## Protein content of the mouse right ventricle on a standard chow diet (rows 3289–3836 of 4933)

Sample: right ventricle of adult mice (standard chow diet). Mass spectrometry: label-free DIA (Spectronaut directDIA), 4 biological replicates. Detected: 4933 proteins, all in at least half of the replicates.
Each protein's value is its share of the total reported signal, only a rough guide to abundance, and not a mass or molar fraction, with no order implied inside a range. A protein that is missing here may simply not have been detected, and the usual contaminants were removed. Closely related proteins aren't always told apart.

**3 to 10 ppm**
* Abcb1a
* Abcb6
* Abcc4
* Abcd2
* Abcg2
* Abhd18
* Abi1
* Acat2
* Acbd5
* Actn3
* Adss2
* Agpat2
* Akt1
* Akt1s1
* Alas1
* Ankrd1
* Ankrd13a
* Antkmt
* Aqp7
* Arhgef12
* Arl1
* Art4
* Arvcf
* Ass1
* Atg3
* Atp1a4
* Atp1b2
* Azgp1
* B4gat1
* BC004004
* Bclaf1
* C1qb
* C6
* C8b
* C8g
* Ca8
* Carm1
* Ccdc25
* Ccdc6
* Ccny
* Cdk6
* Cdkn1b
* Cers2
* Cers4
* Chid1
* Chmp6
* Ciao3
* Clcc1
* Cnot1
* Cnp
* Cox10
* Cpn2
* Cryl1
* Csk
* Csnk1d
* Ctdsp1
* Ctss
* Daam1
* Ddo
* Derl1
* Dgke
* Dip2c
* Dkc1
* Dmpk
* Dmtn
* Dnajb12
* Dnajc4
* Dnajc7
* Dph3
* Dusp28
* Eef1e1
* Efnb3
* Egfr
* Eif2b3
* Eif4ebp1
* Emc9
* Enoph1
* Eny2
* Erbin
* Ergic1
* Ergic3
* Ermp1
* Exoc8
* Fam20b
* Fbxo7
* Fmnl1
* Fmo5
* Gabarapl2
* Galnt2
* Git1
* Glyr1
* Gmppa
* Gnb4
* Golga2
* Golgb1
* Gpx7
* Gucy1b2
* H6pd
* Hspa13
* Ifitm3
* Igfbp7
* Ighv1-82
* Insr
* Ipo9
* Itgav
* Itsn2
* Jak1
* Jam3
* Kpna4
* Lamtor2
* Lmod1
* Lonp2
* Loxl1
* Lpin1
* Lrba
* Lrrc40
* Lsm12
* Luc7l3
* Lxn
* Magt1
* Mapk8
* Mapk9
* Mcfd2
* Mcl1
* Meak7
* Mfsd6
* Mgl2
* Mical1
* Mpp1
* Mrm3
* Mrpl10
* Mrpl20
* Mrpl33
* Mrpl52
* Mthfd2l
* Mtif3
* Mto1
* Naa10
* Naaa
* Nasp
* Ncbp2as2
* Ncoa5
* Necap1
* Nectin2
* Nfia
* Niban2
* Noa1
* Nop58
* Nsun2
* Nsun4
* Ntaq1
* Nubp1
* Nubp2
* Nudcd2
* Nudcd3
* Nudt21
* Nudt5
* Nup54
* Nup98
* Ogfod1
* Optn
* Otulin
* Oxr1
* Pacs1
* Pafah1b3
* Pcbp4
* Pcm1
* Pcmtd1
* Pde2a
* Pde4a
* Pde6d
* Pdp2
* Pds5b
* Pelo
* Pex39
* Pf4
* Pgam5
* Pgs1
* Phkg1
* Phykpl
* Pir
* Pitpnc1
* Pklr
* Pkn2
* Plekha2
* Polg2
* Pon2
* Ppfibp1
* Ppie
* Ppl
* Ppp2r5b
* Prelid2
* Prkaa1
* Prkar2b
* Prpf40a
* Prpsap2
* Prune2
* Psmb8
* Psmg1
* Psmg2
* Ptbp3
* Ptprm
* Q8C3W1 Uncharacterized protein C1orf198 homolog
* Qtrt1
* Rab3gap1
* Ralbp1
* Raly
* Rap2c
* Raph1
* Rcc1l
* Retreg1
* Rilpl1
* Rmdn2
* Rnf14
* Rnmt
* Rpa2
* Rufy1
* Rufy3
* Sec24b
* Sec61b
* Selenop
* Sema4b
* Serinc1
* Serpind1
* Serpinf1
* Setd7
* Sf3b4
* Sf3b5
* Sfxn1
* Sgpl1
* Sh2b1
* Sirpa
* Skic2
* Slc28a2
* Smarca5
* Smarcc2
* Smu1
* Snap29
* Sod3
* Spon1
* Srgap2
* Srp19
* Srp68
* Srp72
* Ssrp1
* Stard10
* Stau1
* Sts
* Stx17
* Stx6
* Svip
* Swap70
* Syngr3
* Tapbp
* Tbc1d15
* Tbc1d24
* Tbc1d9b
* Tbl2
* Tex2
* Tfb1m
* Them6
* Tm9sf4
* Tmem167a
* Tmub1
* Tnfaip1
* Trappc10
* Trappc4
* Trappc5
* Trmt5
* Ttc1
* Txnrd3
* Uaca
* Uba2
* Uba6
* Ubxn6
* Ubxn7
* Ufsp2
* Ugdh
* Umad1
* Uqcc5
* Usp28
* Usp39
* Usp7
* Vkorc1l1
* Vps37b
* Wdr77
* Xrcc6
* Zfand1
* Znrd2

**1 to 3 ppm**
* Aaas
* Aamp
* Abcc1
* Abcc8
* Abhd6
* Abtb2
* Acot8
* Adi1
* Adpgk
* Ag2
* Akap8l
* Alcam
* Aldh16a1
* Amdhd2
* Ankrd17
* Ap1s1
* Arf6
* Arhgap31
* Arhgef10l
* Arih2
* Arl6ip1
* Armt1
* Aspscr1
* Atp13a1
* Atp6v1d
* Atp6v1h
* Atp9a
* Atxn10
* Aup1
* Bnip2
* Borcs7
* Bpnt2
* Brcc3
* Brk1
* C4bpa
* Cbfb
* Ccar2
* Cdc42ep4
* Cend1
* Cfhr4
* Cfp
* Chrne
* Cnot3
* Cnpy3
* Cog3
* Cog4
* Col4a3
* Col6a5
* Copz2
* Coq8b
* Coro7
* Cpeb3
* Cradd
* Creg1
* Creld1
* Crls1
* Csdc2
* Ctnnbip1
* Cuedc2
* Cyb5d2
* Cyp20a1
* Dcaf6
* Ddi2
* Dffa
* Diaph2
* Dnajb1
* Dtd1
* Dtd2
* Eif2b4
* Elmod2
* Elp3
* Enpp3
* Epm2aip1
* Exoc4
* Exoc7
* F9
* Fam3c
* Fbln2
* Fcgr2
* Fcho2
* Fgl2
* Fip1l1
* Fnbp1
* Fto
* Fuca2
* Galns
* Gba1
* Get4
* Ggact
* Ggps1
* Ghdc
* Gnl1
* Gnpda2
* Golga7
* Gosr2
* Gpat3
* Gpld1
* Gpt2
* Grk2
* Gsta2
* Gucy1a1
* Hdhd3
* Heatr3
* Hmgn5
* Hpdl
* Ifi47
* Igha
* Igkv14-111
* Impact
* Irgq
* Itfg1
* Itga2b
* Kcnq1
* Kif13a
* Kif1b
* Kif2a
* Kifbp
* Klc2
* Klkb1
* L1cam
* Larp4
* Lemd3
* Lgals3bp
* Lima1
* Lipa
* Lmf2
* Lpgat1
* Lrrc2
* Lrrc8c
* Lrrfip1
* Lsm14a
* Ltf
* Map1b
* Mblac2
* Mcc
* Metap1d
* Mical3
* Mmrn1
* Mndal
* Mtg2
* Mthfsl
* Mtpap
* Mtrex
* Mtus1
* Myct1
* Myh3
* Naa35
* Ncam1
* Nfix
* Nolc1
* Nrbp1
* Nt5e
* Nt5m
* Ntmt1
* Ntpcr
* Nudt12
* Nudt14
* Ociad2
* Orm1
* Osbpl9
* Osgepl1
* Parp12
* Pcolce
* Pcp4l1
* Pcsk1n
* Pet117
* Pex6
* Pi16
* Pigt
* Pip4k2a
* Pip4p1
* Plcb3
* Pld3
* Plod1
* Pnkp
* Ppih
* Ppp1r11
* Ppp2r3d
* Ppp6r2
* Prkcd
* Prpf38b
* Prpf4
* Prrc1
* Prrc2a
* Prrc2c
* Psip1
* Ptpra
* Pus1
* Rab3gap2
* Rabac1
* Rabl6
* Rac2
* Rad21
* Ralgapb
* Ranbp3
* Rasa1
* Rbm12
* Rbm15
* Rbp4
* Rela
* Retreg3
* Rgs6
* Ric8a
* Rimoc1
* Rrm2b
* Sbf1
* Scfd2
* Scyl1
* Sec24a
* Sec24d
* Sec62
* Serac1
* Sesn1
* Slc25a1
* Smad2
* Smarcb1
* Smchd1
* Smyd5
* Snx17
* Spast
* Srrm1
* Stam
* Stau2
* Strip1
* Stx16
* Stx2
* Supt5h
* Syap1
* Syk
* Syn2
* Szrd1
* Tacc1
* Tbce
* Tbcel
* Tcea3
* Tcerg1
* Tdrd3
* Tgoln1
* Tmbim1
* Tmem135
* Tmem201
* Tnpo3
* Tor1aip2
* Trappc6b
* Trim25
* Trim32
* Triobp
* Trip12
* U2surp
* Uba7
* Ube3c
* Unc119b
* Usp9y
* Vps13d
* Vps33b
* Wnk2
* Xpo7
* Yrdc
* Zpr1